Title: Gallus gallus HACD2, Very-long-chain (3R)-3-hydroxyacyl-CoA dehydratase

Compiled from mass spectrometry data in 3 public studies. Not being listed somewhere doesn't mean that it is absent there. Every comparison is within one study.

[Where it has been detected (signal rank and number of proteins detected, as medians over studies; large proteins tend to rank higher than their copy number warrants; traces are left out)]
* midbrain	#2600 of 5800 (1 study)

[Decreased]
* chondrogenic micromass cultures from chicken embryonic limb bud chondroprogenitor cells | day 15 vs day 1 of chondrogenic culture | 2.2x (n=3)

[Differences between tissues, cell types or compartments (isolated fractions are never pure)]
* Gallus gallus embryo cells | migrasomes (collagen) vs cell body | 4.9x higher (n=3)